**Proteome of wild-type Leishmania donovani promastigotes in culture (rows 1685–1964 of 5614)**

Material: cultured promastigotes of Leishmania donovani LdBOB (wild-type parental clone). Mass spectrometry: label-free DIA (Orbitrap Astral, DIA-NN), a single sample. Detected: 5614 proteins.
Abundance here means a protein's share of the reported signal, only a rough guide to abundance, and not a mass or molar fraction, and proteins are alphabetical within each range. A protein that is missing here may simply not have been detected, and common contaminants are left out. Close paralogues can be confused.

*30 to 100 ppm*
gene	accession	protein
CGC20_0870	A0A3S7X8N3	ADP-ribosylation factor family protein
CGC20_10200	A0A504Y445	GRASP55/65 PDZ-like domain family protein
CGC20_1030	A0A3S5H5Y0	Acyl-CoA dehydrogenase, N-terminal domain family protein
CGC20_10450	A0A3S7X6X6	Phosphate transport (Pho88) family protein
CGC20_10960	A0A3S7X6L5	Hypothetical_protein_conserved
CGC20_1110	A0A3S7WPW4	Hypothetical_protein_conserved
CGC20_11535	A0A3S7WY01	Guanine nucleotide-binding beta subunit-like protein
CGC20_11875	A0A3Q8IBB3	Archaic Translocase of outer membrane 14 kDa subunit, putative
CGC20_12895	A0A3S7X1X5	Hypothetical_protein_conserved
CGC20_13735	A0A3S7X195	Ankyrin repeats (Many copies) family protein
CGC20_14150	A0A3S7XA59	Hypothetical_protein_conserved
CGC20_14305	A0A3Q8III2	Tubulin tyrosine ligase, putative
CGC20_15050	A0A504X9U4	Transport protein particle (TRAPP) component family protein
CGC20_15420	A0A3S7X9C5	Hypothetical_protein_conserved
CGC20_16105	A0A3S5H7B3	Dephospho-CoA kinase family protein
CGC20_16580	A0A3S7WX19	Protein RER1
CGC20_16935	A0A3Q8I9P0	EF-hand domain family protein
CGC20_1710	A0A3S7X7R9	Hypothetical_protein_conserved
CGC20_18210	A0A504XZ68	WD_domain_G-beta_repeat/BING4CT_(NUC141)_domain_c ontaining_protein_putative/Pfam:PF00400/Pfam:PF08149
CGC20_18870	A0A3Q8II44	Mitogen-activated protein kinase
CGC20_19325	A0A3Q8IWG4	RNA helicase
CGC20_19585	A0A3S7XBU7	MIF4G domain family protein
CGC20_20570	A0A3Q8IFW2	Hypothetical_protein_conserved
CGC20_20665	A0A3S7X8L1	Small nuclear ribonucleoprotein Sm D3
CGC20_20680	A0A3Q8IHU2	TPR repeat family protein
CGC20_20685	A0A3S7X8G7	Ribosomal protein L14, putative
CGC20_21070	A0A3S7X892	Cilia- and flagella-associated protein 418
CGC20_2110	A0A3S7X7K3	Transcription factor Pcc1 family protein
CGC20_21955	A0A3Q8IC31	5'-3' exonuclease, C-terminal SAM fold family protein
CGC20_22110	A0A3S7WWT8	Cytochrome b5 domain-containing protein 1
CGC20_22540	A0A3S7WWH9	Metallo-beta-lactamase family protein
CGC20_22695	A0A504XTA9	Hypothetical_protein_conserved
CGC20_23320	A0A3S5H637	Ribosomal protein L9, N-terminal domain containing protein, putative
CGC20_23405	A0A3S5H625	Histidine phosphatase (Branch 1) family protein
CGC20_24345	A0A3S5H5I3	Nuclear receptor binding factor-like protein
CGC20_2435	A0A3S7X7B6	Emp24/gp25L/p24 family/GOLD protein
CGC20_24450	A0A3S7WP17	Glutaredoxin family protein
CGC20_2490	Q9Y0E7	Adenylate kinase
CGC20_25125	A0A3Q8IIW1	Pre-RNA processing PIH1/Nop17 family protein
CGC20_25450	A0A3Q8IH91	Hypothetical_protein_conserved
CGC20_2680	A0A3S7X4Z6	Squalene synthase
CGC20_27210	A0A3Q8IBK0	Vesicle transport protein
CGC20_27390	A0A3S5H549	Hypothetical_protein_conserved
CGC20_27885	A0A3Q8IGE7	Regulator of chromosome condensation (RCC1) repeat family protein
CGC20_27980	A0A3Q8IJN8	Snf7 family protein
CGC20_28770	A0A3S7XAU2	Hypothetical_protein_conserved
CGC20_28810	A0A3Q8INR5	NOL1/NOP2/sun family protein
CGC20_29795	A0A3Q8IGV1	Dolichol-phosphate mannosyltransferase subunit 1
CGC20_32825	A0A504XAW1	Hypothetical_protein_conserved
CGC20_33155	A0A3S7X0F1	Brix domain family protein
CGC20_33300	A0A3S7X0B6	Cytochrome P450 family protein
CGC20_3350	A0A3Q8ISM3	Large ribosomal subunit protein mL43
CGC20_33640	A0A504XEZ2	Hypothetical_protein_conserved
CGC20_34270	A0A3S7X5L0	Chaperonin GroL
CGC20_34430	A0A3Q8ITD1	RNA binding protein, putative
CGC20_34515	A0A3S7X5S2	Hypothetical_protein_conserved
CGC20_34740	A0A3Q8IH79	Trafficking protein particle complex subunit
CGC20_35025	A0A3Q8IGH3	Hypothetical_protein_conserved
CGC20_35640	A0A3S7WR90	Archaic translocase of outer membrane 12 kDa subunit, putative
CGC20_35680	A0A3S7WR83	Nucleolar protein 16
CGC20_36815	A0A3S7WU38	LSM domain-containing protein
CGC20_37750	A0A3S7WUG2	HAD ATPase, P-type, IC family protein
CGC20_5890	A0A451EJM6	Hypothetical_protein_conserved
CGC20_6780	A0A504XBT6	Intraflagellar transport (IFT) protein, putative
CGC20_6820	A0A3S7X3E3	Adenylate kinase isoenzyme 6 homolog
CGC20_7470	A0A3S7X306	Sulfhydryl oxidase
CGC20_8690	A0A3S7WVJ3	SPFH domain / Band 7 family protein
CGC20_8730	A0A3Q8IAB0	Fcf1 family protein
CGC21_0025	A0A3S7WQE5	Protein kinase domain family protein
CGC21_0050	E9B9L0	Anaphase-promoting complex subunit 4-like WD40 domain-containing protein
CGC21_0125	E9B9J2	Dpy-30 motif family protein
CGC21_0530	E9B9C3	Leucine-rich repeat protein (LRRP)
CGC21_0550	E9B9N2	Uncharacterized protein
CGC21_0575	E9B9M7	ASCH domain family protein
CGC21_0850	E9BAR9	EF-hand domain-containing protein
CGC21_10475	A0A3S5H604	E2 ubiquitin-conjugating enzyme
CGC21_1165	A0A3S7WRD9	RNA binding protein, putative
CGC21_11695	A0A3S7X4F5	Cilia- and flagella-associated protein 300
CGC21_11760	E9BMM3	Uncharacterized protein
CGC21_12275	A0A3S7X431	N(6)-L-threonylcarbamoyladenine synthase
CGC21_1305	A0A3Q8I980	Rab-GTPase-TBC domain containing protein, putative
CGC21_1325	E9BCH4	Actin family protein
CGC21_13305	A0A3S7XAS3	Hypothetical_protein_conserved
CGC21_13605	A0A3S7XAX4	Chromatin assembly factor 1 subunit b-like protein
CGC21_13610	A0A3Q8IW16	Nuclear pore protein
CGC21_13675	A0A3S7XAY0	Uncharacterized protein
CGC21_13700	E9BTZ0	Uncharacterized protein
CGC21_14230	E9BU98	Polyribonucleotide 5'-hydroxyl-kinase Clp1 P-loop domain-containing protein
CGC21_14385	A0A3Q8IW98	Uncharacterized protein
CGC21_14415	A0A3S7XBE7	Serine/threonine-protein phosphatase PGAM5, mitochondrial
CGC21_14705	A0A3S7XBM4	Inosine triphosphate pyrophosphatase
CGC21_14850	E9BUM2	Uncharacterized protein
CGC21_15695	A0A3S5H7C6	ANTH domain family protein
CGC21_16060	A0A3Q8IC16	Axonemal dynein light chain family protein
CGC21_16745	A0A3Q8IGC4	Notchless homolog, putative
CGC21_17285	E9BGA4	Primase C terminal 2 (PriCT-2) family protein
CGC21_18620	A0A3S7X117	Uncharacterized protein
CGC21_18975	E9BEC0	SPFH domain / Band 7 family protein
CGC21_19705	E9BND3	Uncharacterized protein
CGC21_20115	E9BNL2	Maf-like family protein
CGC21_20715	E9BNY6	Elongation factor Tu GTP binding domain family protein
CGC21_21060	E9BP57	ubiquitinyl hydrolase 1
CGC21_21765	E9BK73	Uncharacterized protein
CGC21_22060	A0A3S7X1G1	Hypothetical_protein_conserved
CGC21_22190	A0A3Q8IDX0	Haloacid dehalogenase-like hydrolase family protein
CGC21_2220	A0A3Q8IAR1	CRAL/TRIO domain containing protein, putative
CGC21_22295	E9BJP1	Alpha/beta hydrolase family protein
CGC21_22475	A0A3S7X1Q1	X-Pro dipeptidyl-peptidase (S15 family) protein
CGC21_23105	E9B7N2	Uncharacterized protein
CGC21_23910	E9BAI6	Phosphate transporter
CGC21_24255	A0A3S5H5R6	Lanosterol synthase, putative
CGC21_25020	E9BCS1	DNA-(apurinic or apyrimidinic site) endonuclease
CGC21_25445	A0A3S7X7C8	DUF1935 domain-containing protein
CGC21_25655	E9BQL5	Nuclear cap binding complex subunit CBP110
CGC21_2615	A0A3S7WNN7	Uncharacterized protein
CGC21_26220	A0A3S7X7Z2	Probable eukaryotic initiation factor 4A
CGC21_26690	E9BR79	Nucleoside diphosphate kinase family protein
CGC21_26770	A0A3Q8IUT2	Lipophosphoglycan biosynthetic protein (Lpg2)
CGC21_26960	A0A3Q8IIU8	Peroxisomal ATPase PEX1
CGC21_27040	E9BRE5	50S ribosomal protein L13-like protein
CGC21_27475	E9BB41	Serine/threonine-protein phosphatase
CGC21_27580	A0A3Q8IB97	Uncharacterized protein
CGC21_27720	A0A3Q8IH33	UBA-like domain family protein
CGC21_27745	A0A3Q8IF00	RNA binding protein, putative
CGC21_27770	A0A504XY94	Hypothetical_protein_conserved
CGC21_27885	A0A3Q8IBD5	Elongation factor Ts, mitochondrial
CGC21_28565	A0A3S7X2Q3	5'-AMP-activated protein kinase catalytic subunit alpha, putative
CGC21_28755	E9BL52	Phosphodiesterase
CGC21_28865	E9BL74	DNA repair helicase (Rad3) family protein
CGC21_29040	A0A3S7WW51	Uncharacterized protein
CGC21_29405	A0A3S5H786	Cytochrome c oxidase assembly factor, putative
CGC21_2945	E9B869	Acyltransferase family protein
CGC21_29565	E9BEJ8	gamma-glutamylcyclotransferase
CGC21_29920	E9B7G6	Phosphoglycan beta 1,2 arabinosyltransferase
CGC21_29940	A0A3S5H4Z4	NIMA/Nek Serine/threonine-protein kinase family, putative
CGC21_30085	A0A451EJU1	Amidohydrolase family protein
CGC21_31235	E9BIY2	ABC transporter transmembrane region 2 family protein
CGC21_31620	A0A3Q8ICM8	Pseudouridylate synthase-like protein
CGC21_31955	A0A3S7WZS4	NUC153 domain-containing protein
CGC21_33350	A0A3S7WSL8	tRNA (guanine(26)-N(2))-dimethyltransferase
CGC21_33405	A0A3S7WSM5	Dpy-30 motif containing protein, putative
CGC21_33540	E9BBJ7	Integral membrane protein
CGC21_35060	A0A3Q8IER2	Bystin family protein
CGC21_3515	E9BDI2	Kinetoplast polyadenylation/uridylation factor 1
CGC21_35275	E9BLJ1	Uncharacterized protein
CGC21_35695	E9BLS3	Queuine tRNA-ribosyltransferase, putative
CGC21_36030	E9BM05	ATPase associated with various cellular activities (AAA) family protein
CGC21_36265	A0A3Q8IEH8	S-adenosylmethionine decarboxylase proenzyme
CGC21_37435	A0A3Q8IDX1	MYND finger containing protein, putative
CGC21_37715	A0A3S7X6S3	L-dopachrome isomerase
CGC21_38040	E9BQ44	guanylate kinase
CGC21_38650	A0A3S7XCB3	Dienelactone hydrolase family protein
CGC21_4170	E9BDD3	Glycosyltransferase (GlcNAc) family protein
CGC21_5115	A0A3Q8I9Z6	Delta-4 fatty acid desaturase
CGC21_6360	A0A3S7X948	18S rRNA biogenesis protein RCL1
CGC21_7060	A0A3S7X9K3	Uncharacterized protein
CGC21_7440	A0A3S5H804	Chromosome passenger complex (CPC) protein INCENP N terminal family protein
CGC21_8080	A0A3S7XAC8	GTP-binding protein, putative
CGC21_8580	A0A3S7WYZ6	Complex 1 protein (LYR family) protein
CGC21_8610	E9BHL5	Uncharacterized protein
CGC21_9275	E9B894	Paraflagellar rod component par4, putative
CGC21_9735	E9B8J6	AFG1-like ATPase family protein
LDBPK_010340	E9B798	Uncharacterized protein
LDBPK_020250	A0A451EJG5	Hypothetical_protein_conserved
LDBPK_020650	E9B7L2	DNA-directed RNA polymerase III subunit RPC3
LDBPK_030720	A0A3S5H556	Cytochrome c oxidase copper chaperone, putative
LDBPK_040100	E9B7X6	Uncharacterized protein
LDBPK_040540	E9B819	Tetratricopeptide repeat/TPR repeat, putative
LDBPK_040910	E9B856	Uncharacterized protein
LDBPK_041140	E9B879	Cytochrome c oxidase assembly factor, putative
LDBPK_060510	A0A3S7WPF9	Hypothetical_protein_conserved
LDBPK_061010	E9B8W1	Uncharacterized protein
LDBPK_061240	E9B8Y3	Thioredoxin_putative/Pfam:PF00085
LDBPK_070350	E9B930	Serine/threonine-protein phosphatase 2A activator
LDBPK_070360	E9B931	CDP-diacylglycerol--glycerol-3-phosphate 3-phosphatidyltransferase
LDBPK_070380	E9B933	Uncharacterized protein
LDBPK_070470	E9B942	Paraflagellar rod family protein
LDBPK_070910	E9B982	Flavoprotein subunit-like protein
LDBPK_080450	E9B9F0	Non-specific serine/threonine protein kinase
LDBPK_090900	E9B9X7	Ras family protein-like protein
LDBPK_090990	E9B9Y5	Uncharacterized protein
LDBPK_091290	E9BA14	Uncharacterized protein
LDBPK_101140	E9BAF8	Uncharacterized protein
LDBPK_110830	E9BAS1	MATH domain-containing protein
LDBPK_141410	E9BC23	J domain-containing protein
LDBPK_150690	E9BCB0	Uncharacterized protein
LDBPK_150820	E9BCC2	Uncharacterized protein
LDBPK_160950	E9BCU8	Dynein light chain
LDBPK_171380	A0A3Q8IAT0	Hypothetical_protein_conserved
LDBPK_180660	E9BDP6	PA26 p53-induced protein (Sestrin) family protein
LDBPK_181160	E9BDU6	RING-type E3 ubiquitin transferase
LDBPK_181250	E9BDV5	Pre-RNA processing PIH1/Nop17 family protein
LDBPK_190700	E9BE65	Kinesin, putative
LDBPK_200760	E9BEM3	Uncharacterized protein
LDBPK_200790	E9BEM6	Uncharacterized protein
LDBPK_201760	A0A3Q8IA62	Hypothetical_protein_conserved
LDBPK_210530	E9BF38	Vacuolar protein sorting-associated protein 35
LDBPK_210570	E9BF42	Uncharacterized protein
LDBPK_220760	E9BFU3	Uncharacterized protein
LDBPK_220930	E9BFW0	Dynein heavy chain, cytosolic, putative
LDBPK_220940	E9BFW1	Metallo-beta-lactamase domain-containing protein
LDBPK_221170	E9BFY2	Flagellar attachment zone protein 1 conserved domain-containing protein
LDBPK_230100	E9BG30	RecQ-mediated genome instability protein 1
LDBPK_230600	E9BG80	5'-3' exonuclease XRNC, putative
LDBPK_231000	E9BGB9	Na/H antiporter-like protein
LDBPK_231180	E9BGD6	Uncharacterized protein
LDBPK_231410	A0A3Q8IBU6	Hypothetical_protein_conserved
LDBPK_241010	E9BGW4	Replication factor C, subunit 1, putative
LDBPK_242270	E9BH89	Basal body component, putative
LDBPK_250290	A0A3S7WYR7	RNA-binding protein, putative
LDBPK_251310	E9BHN5	Cullin family profile domain-containing protein
LDBPK_251700	E9BHS4	Uncharacterized protein
LDBPK_260490	A0A3S7WZL6	Leucine rich repeat/Leucine Rich Repeat/Leucine Rich repeat, putative
LDBPK_260520	E9BI65	Galactofuranosyltransferase lpg1-like protein
LDBPK_260750	A0A3S7WZQ8	RNA binding protein, putative
LDBPK_260830	E9BI95	Uncharacterized protein
LDBPK_260980	A0A3Q8IDL6	Hypothetical_protein_conserved
LDBPK_261200	E9BID2	Uncharacterized protein
LDBPK_262620	E9BIS3	Paraquat-inducible protein A, putative
LDBPK_270970	E9BJ31	Uncharacterized protein
LDBPK_271720	E9BJA2	NUP-1 protein
LDBPK_272090	E9BJD9	Guanine nucleotide-binding protein subunit beta-like protein
LDBPK_280470	E9BK85	Rrp44p homologue, putative
LDBPK_281010	A0A3Q8IEJ3	Hypothetical_protein_conserved
LDBPK_281330	E9BJK4	FHA domain-containing protein
LDBPK_281420	E9BJL3	ATP-dependent RNA helicase
LDBPK_281470	A0A3Q8IAZ9	Haloacid dehalogenase-like hydrolase-like protein
LDBPK_282030	E9BJS4	p21-C-terminal region-binding protein, putative
LDBPK_282050	E9BJS6	Zinc transporter 3, putative
LDBPK_282150	E9BJT6	Uncharacterized protein
LDBPK_282460	E9BJW6	Translation initiation factor eIF-2B subunit epsilon
LDBPK_282870	A0A3S7X1Y0	Serine/threonine-protein phosphatase
LDBPK_283040	E9BK22	Heat shock protein 70, putative
LDBPK_283110	E9BK27	Dynein heavy chain, putative
LDBPK_290110	E9BKF8	Uncharacterized protein
LDBPK_291390	A0A3Q8IEE3	Hypothetical_protein_conserved
LDBPK_291820	A0A3S7X2I7	Thioesterase superfamily, putative
LDBPK_292230	E9BL20	UDP-glucose:Glycoprotein Glucosyltransferase, putative
LDBPK_300250	E9BLC0	Ubiquitin hydrolase, putative
LDBPK_300540	E9BLE8	N-acetyltransferase B complex (NatB) non catalytic subunit family protein
LDBPK_300810	E9BLH4	Hypothetical_protein_conserved
LDBPK_301210	E9BLL4	MI domain-containing protein
LDBPK_301510	E9BLP4	Kinesin, putative
LDBPK_302600	E9BM03	RNA-binding protein, putative
LDBPK_303410	E9BM84	Calmodulin-related protein, putative
LDBPK_310410	E9BMG5	Calpain-like cysteine peptidase, putative
LDBPK_310670	E9BMJ0	Mitochondrial RNA binding protein, putative
LDBPK_311000	E9BMM5	Uncharacterized protein
LDBPK_320320	E9BND7	Intraflagellar transport protein 140
LDBPK_321040	E9BNK7	SB domain-containing protein
LDBPK_321570	E9BNR0	ATP-dependent zinc metallopeptidase, putative
LDBPK_322790	E9BP30	tRNA/rRNA methyltransferase SpoU type domain-containing protein
LDBPK_322920	E9BP43	Uncharacterized protein
LDBPK_330140	A0A3Q8IDJ5	Trans-splicing factor, putative
LDBPK_331020	A0A3S7X6I2	Hypothetical_protein_conserved
LDBPK_332160	E9BQE6	Hypothetical_protein_conserved
LDBPK_332790	E9BPL7	ThiF family protein
LDBPK_332860	E9BPM4	beta-ketoacyl-[acyl-carrier-protein] synthase I
LDBPK_340030	E9BQF7	non-specific serine/threonine protein kinase
LDBPK_340880	A0A3S7X7M1	25 Kd elongation factor 1-beta, putative
LDBPK_341130	A0A3Q8IHD0	Mitochondrial ATP-dependent zinc metallopeptidase, putative
LDBPK_351100	E9BRY6	KRI1-like family/KRI1-like family C-terminal, putative
LDBPK_351270	A0A3Q8IHU1	TIP49 C-terminus/Holliday junction DNA helicase ruvB N-terminus/AAA domain (Dynein-related subfamily)/AAA domain/ATPase family associated with various cellular activities (AAA), putative
LDBPK_351350	E9BS11	Iron-sulfur assembly protein 2, putative
LDBPK_351720	A0A3S7X933	Casein kinase II, putative
LDBPK_352320	E9BSA2	RNA helicase
LDBPK_352720	A0A3Q8IPM3	Heat shock factor binding protein 1, putative
LDBPK_352780	E9BSE8	short-chain 2-methylacyl-CoA dehydrogenase
LDBPK_353250	E9BSJ5	RNA-binding protein, putative
LDBPK_354000	A0A3S7X9Q5	PRP8 protein homologue, putative
LDBPK_354080	A0A3S7X9W0	ATP-dependent RNA helicase
LDBPK_354470	A0A3S7X9V9	Snf7, putative
LDBPK_354670	E9BSY6	Uncharacterized protein
LDBPK_360590	E9BTB8	Ubiquitin-like protein, putative
LDBPK_362230	A0A3Q8IH76	Chaperone protein DNAj, putative
LDBPK_363200	A0A3S7XB48	Hypothetical_protein_conserved
LDBPK_364810	E9BUI9	WD domain, G-beta repeat family protein
LDBPK_366440	E9BV01	Sucrase/ferredoxin-like, putative
LDBPK_366770	E9BV33	Histidine secretory acid phosphatase, putative
LSM4	E9BNH9	U6 snRNA-associated Sm-like protein LSm4